# Endogenous peptides in wound fluid from human venous leg ulcers colonized by Staphylococcus aureus (1 to 281 of 844)

Fluid was extracted from dressings left on chronic, non-healing venous leg ulcers whose bacterial flora was dominated by Staphylococcus aureus. Protease inhibitors were added, and intact proteins were removed with a 30 kDa filter. What remains are endogenous peptides generated by host and bacterial proteases, and each peptide is assigned to the protein it came from. A protein's standing therefore reflects both how much of it is in the wound and how heavily it is cleaved.

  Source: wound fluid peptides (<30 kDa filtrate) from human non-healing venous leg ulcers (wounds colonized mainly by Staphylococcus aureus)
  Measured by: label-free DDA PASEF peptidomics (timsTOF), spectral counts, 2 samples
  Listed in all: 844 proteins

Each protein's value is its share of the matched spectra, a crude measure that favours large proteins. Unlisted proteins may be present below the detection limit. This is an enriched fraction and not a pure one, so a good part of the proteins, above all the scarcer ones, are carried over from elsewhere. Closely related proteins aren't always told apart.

Fibrinogen alpha chain (FGA): 200000 ppm, known location: secreted; Actin, cytoplasmic 1 (ACTB/ACTG1): 55000 ppm, known location: cytoplasm and cytoskeleton; Apolipoprotein A-I (APOA1): 47000 ppm, known location: secreted; Complement C3 (C3): 28000 ppm, known location: secreted and cell surface; Fibrinogen gamma chain (FGG): 24000 ppm, known location: secreted; Albumin (ALB): 19000 ppm, known location: secreted; Fibrinogen beta chain (FGB): 18000 ppm, known location: secreted; Apolipoprotein A-II (APOA2): 15000 ppm, known location: secreted; Thymosin beta-4 (TMSB4X): 13000 ppm, known location: cytoplasm and cytoskeleton; Apolipoprotein A-IV (APOA4): 12000 ppm, known location: secreted; Glyceraldehyde-3-phosphate dehydrogenase (GAPDH): 11000 ppm, known location: cytoplasm and cytosol; Histone H1.4 (H1-4): 11000 ppm, known location: nucleus and chromosome; Hemoglobin subunit beta (HBB): 11000 ppm; Histone H4 (H4C1): 10000 ppm, known location: nucleus and chromosome; Fibronectin (FN1): 10000 ppm, known location: secreted and extracellular space; Myeloid cell nuclear differentiation antigen (MNDA): 10000 ppm, known location: nucleus and cytoplasm; Gelsolin (GSN): 10000 ppm, known location: cytoplasm and cytoskeleton; Histone H3.2 (H3C15): 9600 ppm, known location: nucleus and chromosome; Haptoglobin (HP): 8900 ppm, known location: secreted; Hemoglobin subunit alpha (HBA1): 8600 ppm; Pyruvate kinase PKM (PKM): 8400 ppm, known location: cytoplasm and nucleus; Vitronectin (VTN): 8200 ppm, known location: secreted and extracellular space; Alpha-2-HS-glycoprotein (AHSG): 8100 ppm, known location: secreted; Myosin-9 (MYH9): 7500 ppm, known location: cytoplasm and cytoskeleton; Histone H1.2 (H1-2): 7400 ppm, known location: nucleus and chromosome; Complement factor B (CFB): 7300 ppm, known location: secreted and cell surface; Cathepsin G (CTSG): 7000 ppm, known location: cell membrane and cytoplasmic granule; Lactotransferrin (LTF): 6900 ppm, known location: secreted and cytoplasmic granule; Alpha-2-macroglobulin (A2M): 6900 ppm, known location: secreted; Inter-alpha-trypsin inhibitor heavy chain H2 (ITIH2): 6700 ppm, known location: secreted.
Inter-alpha-trypsin inhibitor heavy chain H4 (ITIH4): 6600 ppm, known location: secreted; Cofilin-1 (CFL1): 6600 ppm, known location: nucleus and cytoplasm; Rho GDP-dissociation inhibitor 2 (ARHGDIB): 6400 ppm, known location: cytoplasm and cytosol; Apolipoprotein B-100 (APOB): 6100 ppm, known location: cytoplasm and secreted; Clusterin (CLU): 5800 ppm, known location: secreted and cytoplasm; Protein S100-A9 (S100A9): 5700 ppm, known location: secreted and cytoplasm; Non-histone chromosomal protein HMG-17 (HMGN2): 5500 ppm, known location: nucleus and cytoplasm; Immunoglobulin gamma-1 heavy chain (P0DOX5): 5400 ppm, known location: secreted and cell membrane; Complement C4-B (C4B): 5100 ppm, known location: secreted and synapse; Apolipoprotein C-III (APOC3): 4900 ppm, known location: secreted; Lymphocyte-specific protein 1 (LSP1): 4900 ppm, known location: cell membrane; Vimentin (VIM): 4700 ppm, known location: cytoplasm and cytoskeleton; Keratin, type II cytoskeletal 6B (KRT6B): 4600 ppm; Brain acid soluble protein 1 (BASP1): 4500 ppm, known location: cell membrane and cell projection; Annexin A1 (ANXA1): 4400 ppm, known location: nucleus and cytoplasm; Keratin, type I cytoskeletal 10 (KRT10): 4100 ppm, known location: secreted and extracellular space; Alpha-1-antitrypsin (SERPINA1): 4100 ppm, known location: secreted and endoplasmic reticulum; Histone H1.5 (H1-5): 3900 ppm, known location: nucleus and chromosome; Inter-alpha-trypsin inhibitor heavy chain H1 (ITIH1): 3700 ppm, known location: secreted; Keratin, type II cytoskeletal 5 (KRT5): 3600 ppm, known location: cytoplasm; Neutrophil elastase (ELANE): 3500 ppm, known location: cytoplasmic vesicle and phagosome; Complement C4-A (C4A): 3500 ppm, known location: secreted and synapse; Transthyretin (TTR): 3500 ppm, known location: secreted and cytoplasm; Keratin, type II cytoskeletal 6A (KRT6A): 3400 ppm; Serotransferrin (TF): 3400 ppm, known location: secreted; Prothrombin (F2): 3300 ppm, known location: secreted and extracellular space; Heat shock 70 kDa protein 1A (HSPA1A/HSPA1B): 3300 ppm, known location: cytoplasm and nucleus; Hematopoietic lineage cell-specific protein (HCLS1): 3300 ppm, known location: membrane and cytoplasm; Immunoglobulin kappa light chain (P0DOX7): 3200 ppm, known location: secreted and cell membrane; Apolipoprotein C-II (APOC2): 3200 ppm, known location: secreted.
Transketolase (TKT): 3200 ppm; Filamin-A (FLNA): 3100 ppm, known location: cytoplasm and cell cortex; Talin-1 (TLN1): 3000 ppm, known location: cell projection and ruffle membrane; Alpha-enolase (ENO1): 3000 ppm, known location: cytoplasm and cell membrane; Adenylyl cyclase-associated protein 1 (CAP1): 2900 ppm, known location: cell membrane; 6-phosphogluconate dehydrogenase, decarboxylating (PGD): 2700 ppm, known location: cytoplasm; Myeloblastin (PRTN3): 2700 ppm, known location: cytoplasmic granule and secreted; Coronin-1A (CORO1A): 2700 ppm, known location: cytoplasm and cytoskeleton; Phosphoglycerate kinase 1 (PGK1): 2600 ppm, known location: cytoplasm and cytosol; Bactericidal permeability-increasing protein (BPI): 2500 ppm, known location: secreted and cytoplasmic granule membrane; Histone H2A type 1 (H2AC11/H2AC12/H2AC14/…): 2500 ppm, known location: nucleus and chromosome; Histone H2A type 2-C (H2AC20/H2AC18): 2400 ppm, known location: nucleus and chromosome; High mobility group protein B2 (HMGB2): 2300 ppm, known location: nucleus and chromosome; Vasodilator-stimulated phosphoprotein (VASP): 2200 ppm, known location: cytoplasm and cytoskeleton; Keratin, type I cytoskeletal 14 (KRT14): 2200 ppm, known location: cytoplasm and nucleus; Tubulin beta chain (TUBB): 2100 ppm, known location: cytoplasm and cytoskeleton; Beta-actin-like protein 2 (ACTBL2): 2100 ppm, known location: cytoplasm and cytoskeleton; Histone H2B type 2-F (H2BC18/H2BC9): 2100 ppm, known location: nucleus and chromosome; Profilin-1 (PFN1): 2000 ppm, known location: cytoplasm and cytoskeleton; Ras-related C3 botulinum toxin substrate 2 (RAC2): 2000 ppm, known location: cytoplasm; Ceruloplasmin (CP): 2000 ppm, known location: secreted; Keratin, type II cytoskeletal 1 (KRT1): 1900 ppm, known location: cell membrane and cytoplasm; Moesin (MSN): 1900 ppm, known location: cell membrane and cytoplasm; Tubulin alpha-1B chain (TUBA1B/TUBA1A): 1900 ppm, known location: cytoplasm and cytoskeleton; Ras GTPase-activating-like protein IQGAP1 (IQGAP1): 1800 ppm, known location: cell membrane and nucleus; Glycogen phosphorylase, liver form (PYGL): 1700 ppm, known location: cytoplasm and cytosol; Hemopexin (HPX): 1700 ppm, known location: secreted; Synaptic vesicle membrane protein VAT-1 homolog (VAT1): 1600 ppm, known location: cytoplasm and mitochondrion; Protein S100-A8 (S100A8): 1600 ppm, known location: secreted and cytoplasm; Apolipoprotein E (APOE): 1600 ppm, known location: secreted and extracellular space.
High mobility group protein B1 (HMGB1): 1600 ppm, known location: nucleus and chromosome; Olfactomedin-4 (OLFM4): 1600 ppm, known location: secreted and extracellular space; Bridging integrator 2 (BIN2): 1600 ppm, known location: cytoplasm and cell projection; Stomatin (STOM): 1500 ppm, known location: cell membrane and cytoplasm; Lysozyme C (LYZ): 1500 ppm, known location: secreted; Plastin-2 (LCP1): 1500 ppm, known location: cytoplasm and cytoskeleton; Protein S100-A12 (S100A12): 1500 ppm, known location: secreted and cytoplasm; Keratin, type I cytoskeletal 16 (KRT16): 1500 ppm; Fructose-bisphosphate aldolase A (ALDOA): 1500 ppm, known location: cytoplasm and myofibril; Heparin cofactor 2 (SERPIND1): 1400 ppm; Plasma protease C1 inhibitor (SERPING1): 1400 ppm, known location: secreted; Kininogen-1 (KNG1): 1400 ppm, known location: secreted and extracellular space; LIM and SH3 domain protein 1 (LASP1): 1400 ppm, known location: cytoplasm and cell cortex; Suprabasin (SBSN): 1400 ppm, known location: secreted; Complement C5 (C5): 1400 ppm, known location: secreted and target cell membrane; Plasminogen (PLG): 1400 ppm, known location: secreted; Glucose-6-phosphate isomerase (GPI): 1400 ppm, known location: cytoplasm and secreted; Heat shock protein HSP 90-alpha (HSP90AA1/HSP90AA2P): 1400 ppm, known location: nucleus and cytoplasm; Heterogeneous nuclear ribonucleoproteins A2/B1 (HNRNPA2B1): 1400 ppm, known location: nucleus and nucleoplasm; Immunoglobulin kappa variable 3-20 (IGKV3-20): 1400 ppm, known location: secreted and cell membrane; 14-3-3 protein zeta/delta (YWHAZ): 1400 ppm, known location: cytoplasm and melanosome; Membrane-spanning 4-domains subfamily A member 3 (MS4A3): 1300 ppm, known location: endomembrane system and cytoplasm; Antithrombin-III (SERPINC1): 1300 ppm, known location: secreted and extracellular space; Histone H2B type 1-K (H2BC12/H2BC11/H2BC12L/…): 1300 ppm, known location: nucleus and chromosome; Angiotensinogen (AGT): 1300 ppm, known location: secreted; Filaggrin (FLG): 1200 ppm, known location: cytoplasmic granule; Zyxin (ZYX): 1200 ppm, known location: cytoplasm and cytoskeleton; Immunoglobulin kappa constant (IGKC): 1200 ppm, known location: secreted and cell membrane; L-lactate dehydrogenase A chain (LDHA): 1200 ppm, known location: cytoplasm; Immunoglobulin lambda constant 2 (IGLC2/IGLC3): 1200 ppm, known location: secreted and cell membrane.
Keratin, type I cytoskeletal 17 (KRT17): 1200 ppm, known location: cytoplasm; Catalase (CAT): 1200 ppm, known location: peroxisome; Reticulon-4 (RTN4): 1200 ppm, known location: endoplasmic reticulum and cell membrane; Serum amyloid A-1 protein (SAA1): 1200 ppm, known location: secreted; Alpha-1-antichymotrypsin (SERPINA3): 1200 ppm, known location: secreted; Apolipoprotein B receptor (APOBR): 1200 ppm, known location: cell membrane; Pigment epithelium-derived factor (SERPINF1): 1100 ppm, known location: secreted and melanosome; Heterogeneous nuclear ribonucleoprotein U (HNRNPU): 1100 ppm, known location: nucleus and chromosome; Neutrophil gelatinase-associated lipocalin (LCN2): 1100 ppm, known location: secreted and cytoplasmic granule lumen; Transaldolase (TALDO1): 1100 ppm, known location: nucleus and cytoplasm; Collagen alpha-1(I) chain (COL1A1): 1100 ppm, known location: secreted and extracellular space; Immunoglobulin heavy constant mu (IGHM): 1100 ppm, known location: secreted and cell membrane; Non-histone chromosomal protein HMG-14 (HMGN1): 1100 ppm, known location: nucleus and cytoplasm; Putative neutrophil cytosol factor 1B (NCF1B/NCF1C/NCF1): 1000 ppm, known location: cytoplasm; Peroxiredoxin-5, mitochondrial (PRDX5): 1000 ppm, known location: mitochondrion and cytoplasm; Glutathione S-transferase P (GSTP1): 1000 ppm, known location: cytoplasm and mitochondrion; Prothymosin alpha (PTMA): 1000 ppm, known location: nucleus; Alpha-actinin-1 (ACTN1): 1000 ppm, known location: cytoplasm and cytoskeleton; Immunoglobulin alpha-2 heavy chain (P0DOX2): 1000 ppm, known location: secreted and cell membrane; Neutrophil cytosol factor 2 (NCF2): 1000 ppm, known location: cytoplasm; Protein disulfide-isomerase (P4HB): 970 ppm, known location: endoplasmic reticulum and melanosome; Leukotriene A-4 hydrolase (LTA4H): 960 ppm, known location: cytoplasm; 14-3-3 protein beta/alpha (YWHAB): 910 ppm, known location: cytoplasm and melanosome; Neutrophil defensin 1 (DEFA1/DEFA3): 900 ppm, known location: secreted; Grancalcin (GCA): 900 ppm, known location: cytoplasm and cytoplasmic granule membrane; Protein-arginine deiminase type-4 (PADI4): 900 ppm, known location: cytoplasm and nucleus; Elongation factor 1-alpha 1 (EEF1A1/EEF1A1P5): 900 ppm, known location: cytoplasm and nucleus; 14-3-3 protein sigma (SFN): 850 ppm, known location: cytoplasm and nucleus; Galectin-10 (CLC): 830 ppm, known location: cytoplasm and cytosol; Integrin alpha-M (ITGAM): 820 ppm, known location: cell membrane and membrane raft.
Hexokinase-3 (HK3): 800 ppm; Keratin, type I cytoskeletal 9 (KRT9): 800 ppm; Complement component C9 (C9): 770 ppm, known location: secreted and target cell membrane; Cytidine deaminase (CDA): 740 ppm; Periostin (POSTN): 720 ppm, known location: Golgi and secreted; Actin-related protein 2/3 complex subunit 2 (ARPC2): 720 ppm, known location: cytoplasm and cytoskeleton; Alpha-2-antiplasmin (SERPINF2): 710 ppm, known location: secreted; Immunoglobulin heavy constant gamma 3 (IGHG3): 710 ppm, known location: secreted and cell membrane; Cysteine-rich secretory protein 3 (CRISP3): 710 ppm, known location: secreted; Calmodulin-1 (CALM1/CALM2/CALM3): 710 ppm, known location: cytoplasm and cytoskeleton; Histone H2AX (H2AX): 700 ppm, known location: nucleus and chromosome; Rho GDP-dissociation inhibitor 1 (ARHGDIA): 700 ppm, known location: cytoplasm; Histone H1.3 (H1-3): 690 ppm, known location: nucleus and chromosome; Calnexin (CANX): 690 ppm, known location: endoplasmic reticulum and mitochondrion; Glutaredoxin-1 (GLRX): 680 ppm, known location: cytoplasm; Heat shock cognate 71 kDa protein (HSPA8): 680 ppm, known location: cytoplasm and melanosome; Endoplasmin (HSP90B1): 670 ppm, known location: endoplasmic reticulum and sarcoplasmic reticulum lumen; Core histone macro-H2A.1 (MACROH2A1): 670 ppm, known location: nucleus and chromosome; Neutrophil collagenase (MMP8): 670 ppm, known location: cytoplasmic granule and secreted; Apolipoprotein L1 (APOL1): 660 ppm, known location: secreted; NADPH oxidase 2 (CYBB): 660 ppm, known location: cell membrane; Nicotinamide phosphoribosyltransferase (NAMPT): 650 ppm, known location: nucleus and cytoplasm; Heterogeneous nuclear ribonucleoproteins C1/C2 (HNRNPC): 650 ppm, known location: nucleus; Myristoylated alanine-rich C-kinase substrate (MARCKS): 650 ppm, known location: cell membrane and cytoplasm; Inter-alpha-trypsin inhibitor heavy chain H3 (ITIH3): 640 ppm, known location: secreted; Histone H2A type 2-A (H2AC18): 630 ppm, known location: nucleus and chromosome; Hepatoma-derived growth factor (HDGF): 610 ppm, known location: nucleus and cytoplasm; Histone H1.0 (H1-0): 610 ppm, known location: nucleus and chromosome; WD repeat-containing protein 1 (WDR1): 600 ppm, known location: cytoplasm and cytoskeleton; Peptidyl-prolyl cis-trans isomerase A (PPIA): 600 ppm, known location: cytoplasm and secreted.
Actin-related protein 2/3 complex subunit 3 (ARPC3): 600 ppm, known location: cytoplasm and cytoskeleton; Glucose-6-phosphate 1-dehydrogenase (G6PD): 600 ppm, known location: cytoplasm and cytosol; Dermokine (DMKN): 590 ppm, known location: secreted; Immunoglobulin heavy constant gamma 1 (IGHG1): 580 ppm, known location: secreted and cell membrane; Mucin-like protein 1 (MUCL1): 580 ppm, known location: secreted and membrane; Histone H3.3 (H3-3A): 580 ppm, known location: nucleus and chromosome; Calponin-2 (CNN2): 570 ppm; Transitional endoplasmic reticulum ATPase (VCP): 570 ppm, known location: cytoplasm and cytosol; Transgelin-2 (TAGLN2): 570 ppm; GTP-binding nuclear protein Ran (RAN): 570 ppm, known location: nucleus and cytoplasm; Elafin (PI3): 550 ppm, known location: secreted; Corneodesmosin (CDSN): 550 ppm, known location: secreted; Heterogeneous nuclear ribonucleoprotein D0 (HNRNPD): 550 ppm, known location: nucleus and cytoplasm; Vinculin (VCL): 540 ppm, known location: cell membrane and cell junction; Calpastatin (CAST): 530 ppm; Macrophage-capping protein (CAPG): 530 ppm, known location: nucleus and cytoplasm; Cytochrome b-245 light chain (CYBA): 520 ppm, known location: cell membrane; Complement C1q subcomponent subunit C (C1QC): 520 ppm, known location: secreted and cell surface; Peroxiredoxin-6 (PRDX6): 510 ppm, known location: cytoplasm and lysosome; Elastin (ELN): 510 ppm, known location: secreted and extracellular space; Carbonic anhydrase 1 (CA1): 510 ppm, known location: cytoplasm; Neutrophil cytosol factor 4 (NCF4): 500 ppm, known location: cytoplasm and cytosol; Secretory carrier-associated membrane protein 2 (SCAMP2): 500 ppm, known location: Golgi and recycling endosome membrane; Y-box-binding protein 1 (YBX1): 500 ppm, known location: cytoplasm and nucleus; Glycogenin-1 (GYG1): 490 ppm, known location: cytoplasm and nucleus; Torsin-1A-interacting protein 1 (TOR1AIP1): 480 ppm, known location: nucleus; Immunoglobulin lambda-like polypeptide 5 (IGLL5): 480 ppm, known location: secreted; Receptor-type tyrosine-protein phosphatase C (PTPRC): 480 ppm, known location: cell membrane and membrane raft; Immunoglobulin kappa variable 1-6 (IGKV1-6): 470 ppm, known location: secreted and cell membrane; Solute carrier family 2, facilitated glucose transporter member 3 (SLC2A3/SLC2A14): 460 ppm, known location: cell membrane and perikaryon.
Malate dehydrogenase, cytoplasmic (MDH1): 460 ppm, known location: cytoplasm and cytosol; Acidic leucine-rich nuclear phosphoprotein 32 family member A (ANP32A): 460 ppm, known location: nucleus and cytoplasm; Endoplasmic reticulum chaperone BiP (HSPA5): 450 ppm, known location: endoplasmic reticulum and melanosome; Unconventional myosin-If (MYO1F): 450 ppm; Alpha-1B-glycoprotein (A1BG): 450 ppm, known location: secreted; Beta-2-microglobulin (B2M): 450 ppm, known location: secreted and cell surface; Drebrin-like protein (DBNL): 450 ppm, known location: cytoplasm and cytoskeleton; Cystatin-A (CSTA): 440 ppm, known location: cytoplasm; Heat shock protein beta-1 (HSPB1): 440 ppm, known location: cytoplasm and nucleus; Complement C1s subcomponent (C1S): 440 ppm, known location: secreted and cell surface; Nucleophosmin (NPM1): 440 ppm, known location: nucleus and nucleolus; Histone H2A.Z (H2AZ1): 440 ppm, known location: nucleus and chromosome; Myeloperoxidase (MPO): 440 ppm, known location: lysosome; Actin-related protein 2/3 complex subunit 1B (ARPC1B): 440 ppm, known location: cytoplasm and cytoskeleton; Vitamin D-binding protein (GC): 440 ppm, known location: secreted; Immunoglobulin kappa variable 2D-30 (IGKV2D-30/IGKV2-30): 420 ppm, known location: secreted and cell membrane; Clathrin heavy chain 1 (CLTC): 420 ppm, known location: cytoplasmic vesicle membrane and membrane; Annexin A3 (ANXA3): 420 ppm; Phosphoglucomutase-1 (PGM1): 420 ppm, known location: cytoplasm; Matrix metalloproteinase-9 (MMP9): 410 ppm, known location: secreted and extracellular space; Integrin beta-2 (ITGB2): 410 ppm, known location: cell membrane and membrane raft; Lumican (LUM): 400 ppm, known location: secreted and extracellular space; Histone H3.1t (H3-4): 400 ppm, known location: nucleus and chromosome; Immunoglobulin lambda-1 light chain (P0DOX8): 400 ppm, known location: secreted and cell membrane; Histone H3.1 (H3C1/H3C15): 400 ppm, known location: nucleus and chromosome; Phosphoglycerate mutase 1 (PGAM1/PGAM4): 400 ppm; Ribonuclease pancreatic (RNASE1): 400 ppm, known location: secreted; Apolipoprotein F (APOF): 390 ppm, known location: secreted; Actin-related protein 3 (ACTR3): 390 ppm, known location: cytoplasm and cytoskeleton; Actin-related protein 2/3 complex subunit 5 (ARPC5): 390 ppm, known location: cytoplasm and cytoskeleton.
Polyubiquitin-B (UBB/UBC/RPS27A/…): 390 ppm, known location: cytoplasm and nucleus; Zinc-alpha-2-glycoprotein (AZGP1): 390 ppm, known location: secreted; Filaggrin-2 (FLG2): 380 ppm, known location: cytoplasm and cytoplasmic granule; F-actin-capping protein subunit alpha-1 (CAPZA1): 380 ppm, known location: cytoplasm and cytoskeleton; Rab GDP dissociation inhibitor beta (GDI2): 380 ppm, known location: cytoplasm and membrane; Rho-related GTP-binding protein RhoG (RHOG): 370 ppm, known location: cell membrane; Perilipin-3 (PLIN3): 370 ppm, known location: lipid droplet and endosome membrane; Myeloid-associated differentiation marker (MYADM): 360 ppm, known location: membrane; Serine/threonine-protein kinase PAK 2 (PAK2): 360 ppm, known location: cytoplasm and nucleus; ADP-ribosylation factor 3 (ARF3/ARF1): 360 ppm, known location: Golgi and cytoplasm; Complement factor H (CFH): 360 ppm, known location: secreted; Beta-2-glycoprotein 1 (APOH): 360 ppm, known location: secreted; WAS/WASL-interacting protein family member 1 (WIPF1): 360 ppm, known location: cytoplasmic vesicle and cytoplasm; Protein EVI2B (EVI2B): 360 ppm, known location: membrane; Histidine-rich glycoprotein (HRG): 350 ppm, known location: secreted; Polypyrimidine tract-binding protein 1 (PTBP1): 350 ppm, known location: nucleus; Nuclear ubiquitous casein and cyclin-dependent kinase substrate 1 (NUCKS1): 340 ppm, known location: nucleus and chromosome; Immunoglobulin lambda variable 3-19 (IGLV3-19): 330 ppm, known location: secreted and cell membrane; Tropomyosin alpha-3 chain (TPM3): 320 ppm, known location: cytoplasm and cytoskeleton; Flavin reductase (NADPH) (BLVRB): 320 ppm, known location: cytoplasm; Neutrophil cytosol factor 1 (NCF1): 320 ppm, known location: cytoplasm and cytosol; Immunoglobulin kappa variable 2-28 (IGKV2-28/IGKV2D-28): 320 ppm, known location: secreted and cell membrane; EH domain-containing protein 1 (EHD1): 320 ppm, known location: recycling endosome membrane and early endosome membrane; Osteopontin (SPP1): 320 ppm, known location: secreted; Leukosialin (SPN): 310 ppm, known location: membrane and cell projection; CYFIP-related Rac1 interactor B (CYRIB): 310 ppm, known location: membrane and mitochondrion; Amyloid beta A4 precursor protein-binding family B member 1-interacting protein (APBB1IP): 310 ppm, known location: cell membrane and cell projection; Ras-related protein Rab-27A (RAB27A): 310 ppm, known location: membrane and melanosome; Annexin A6 (ANXA6): 310 ppm, known location: cytoplasm and melanosome; Fermitin family homolog 3 (FERMT3): 310 ppm, known location: cell projection and podosome.
Interstitial collagenase (MMP1): 310 ppm, known location: secreted and extracellular space; Apolipoprotein C-I (APOC1): 310 ppm, known location: secreted; Small ribosomal subunit protein uS2 (RPSA): 310 ppm, known location: cell membrane and cytoplasm; Poly(rC)-binding protein 1 (PCBP1): 300 ppm, known location: nucleus and cytoplasm; Histone H2B type 1-D (H2BC5): 300 ppm, known location: nucleus and chromosome; Macrophage migration inhibitory factor (MIF): 300 ppm, known location: secreted and cytoplasm; Prolactin-inducible protein (PIP): 300 ppm, known location: secreted; PML-RARA-regulated adapter molecule 1 (PRAM1): 300 ppm; Protein disulfide-isomerase A3 (PDIA3): 300 ppm, known location: endoplasmic reticulum and melanosome; Microtubule-associated protein RP/EB family member 1 (MAPRE1): 300 ppm, known location: cytoplasm and cytoskeleton; Large ribosomal subunit protein P2 (RPLP2): 300 ppm.

Fibrinogen alpha chain gives by far the largest share of spectra. It is followed by cytoplasmic actin and by other clotting, apolipoprotein and complement proteins from plasma that leaks into the wound. Neutrophil material is also prominent, including histones, myeloid nuclear differentiation antigen, cathepsin G, S100-A9 and neutrophil elastase, which fits an inflamed wound bed. Hemoglobin fragments point to some blood in the fluid, and keratins 5, 6B and 10 likely come from the surrounding epidermis. Values are each protein's share of all spectral counts, not absolute amounts.